Saccharomyces cerevisiae ALG12 – Dol-P-Man:Man(7)GlcNAc(2)-PP-Dol alpha-1,6-mannosyltransferase [P53730]

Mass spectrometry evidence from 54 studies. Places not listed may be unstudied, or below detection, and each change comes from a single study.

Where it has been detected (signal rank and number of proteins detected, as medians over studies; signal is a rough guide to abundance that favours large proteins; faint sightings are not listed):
- cultured cells | no. 1700 of 3600 (44 studies, middle half 1400 to 1900)
- meiotic cells | no. 1600 of 2600 (1 study)

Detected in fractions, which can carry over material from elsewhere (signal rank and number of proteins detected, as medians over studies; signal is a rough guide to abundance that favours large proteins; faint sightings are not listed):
- cultured cells, ER membranes, Elo3 immunoisolation | no. 180 of 2100 (1 study)
- cultured cells, ER membranes, Rtn1 immunoisolation | no. 160 of 1600 (1 study)
- cultured cells, vacuolar membrane | no. 520 of 2600 (1 study)
- cultured cells, 6,000 g pellet | no. 670 of 4000 (1 study)
- cultured cells, carbonate-washed membranes | no. 580 of 2900 (1 study)
- cultured cells, 3,000 g pellet | no. 830 of 3900 (1 study)
- cultured cells, 1,000 g pellet | no. 880 of 3900 (1 study)
- cultured cells, mitochondria | no. 890 of 3500 (2 studies, 740 to 1000)
- cultured cells, 12,000 g pellet | no. 940 of 3600 (1 study)

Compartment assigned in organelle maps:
- endoplasmic reticulum | yeast cells

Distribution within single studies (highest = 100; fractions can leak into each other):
- fractions of cultured cells: ER membranes, Rtn1 immunoisolation 100, carbonate-washed membranes 17, crude membranes 8, whole 4
- fractions of cultured cells: 6,000 g pellet 100, 3,000 g pellet 88, 1,000 g pellet 78, 12,000 g pellet 44, down to 24,000 g pellet 11

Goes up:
- tunicamycin (4 h) vs untreated, in wild-type Saccharomyces cerevisiae cells grown in SCD medium: 3-fold (n=4)
- tunicamycin (4 h) vs untreated, in rpn4 deletion cells, in wild-type Saccharomyces cerevisiae cells grown in SCD medium: 1.9-fold (n=4)
- nitrogen limitation (C/N 30) vs carbon limitation, in Saccharomyces cerevisiae chemostat cultures at dilution rate 0.2 per hour: 1.6-fold (n=2)
- nitrogen limitation (C/N 50) vs carbon limitation, in Saccharomyces cerevisiae chemostat cultures at dilution rate 0.2 per hour: 2-fold (n=2)
- 41°C for 4 h vs 25°C, in wild-type, in Saccharomyces cerevisiae BY4741 cells grown in YPD: 1.8-fold (n=3)
- 8 mM DTT (2 h) vs untreated, in whole-cell homogenate of Saccharomyces cerevisiae (strain SSY122) cells grown in SCD medium: 2-fold (n=3)
- 2 ug/ml tunicamycin (3 h) vs untreated, in whole-cell homogenate of Saccharomyces cerevisiae (strain SSY122) cells grown in SCD medium: 2.5-fold (n=3)

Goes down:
- 42 °C for 30 min vs 25 °C, Hsf1-depleted Msn2/4-deleted cells, in Saccharomyces cerevisiae anchor-away strain cells: 1.5-fold (n=3)

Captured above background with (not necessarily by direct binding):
- ALFA-tagged Lcb1 pull-down vs untagged control pull-down, in anti-ALFA pull-downs from Saccharomyces cerevisiae cells: 8.1-fold (n=3)
- ALFA-tagged Lcb1 lacking transmembrane helix 1 pull-down vs untagged control pull-down, in anti-ALFA pull-downs from Saccharomyces cerevisiae cells: 2.3-fold (n=3)
- Phb2-FLAG pull-down vs untagged wild-type control, LDS elution, in anti-FLAG pull-downs from lysed mitochondria of Saccharomyces cerevisiae: 3-fold (n=3)

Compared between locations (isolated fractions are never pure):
- pellet vs supernatant fraction, unstressed, in high-speed sedimentation fractions of cross-linked lysate of Saccharomyces cerevisiae cells expressing Myc-tagged Tpk3: 2.7-fold higher (n=3)
- Elo3-isolated ER membranes vs whole cell lysate, in Saccharomyces cerevisiae cells expressing Elo3 bait grown in SCD complete medium: 28-fold higher (n=3)
- Rtn1-isolated ER membranes vs whole cell lysate, in Saccharomyces cerevisiae cells expressing Rtn1 bait grown in SCD complete medium: 21-fold higher (n=3)